KIF5C Kinesin-like protein, Macaca mulatta

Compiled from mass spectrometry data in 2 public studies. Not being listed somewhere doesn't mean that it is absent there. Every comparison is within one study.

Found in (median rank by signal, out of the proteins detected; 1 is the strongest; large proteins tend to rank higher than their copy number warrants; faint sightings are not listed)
  frontal pole: no. 710 of 6000 (1 study)
  superior temporal gyrus: no. 760 of 6000 (1 study)
  hypothalamus: no. 770 of 6100 (1 study)
  pituitary gland: no. 900 of 7200 (1 study)
  adrenal gland: no. 1400 of 7100 (1 study)
  dorsolateral prefrontal cortex: no. 570 of 1100 (1 study)
  primary visual cortex: no. 700 of 1200 (1 study)
  entorhinal cortex: no. 810 of 1300 (1 study)
  uterus: no. 1900 of 4800 (1 study)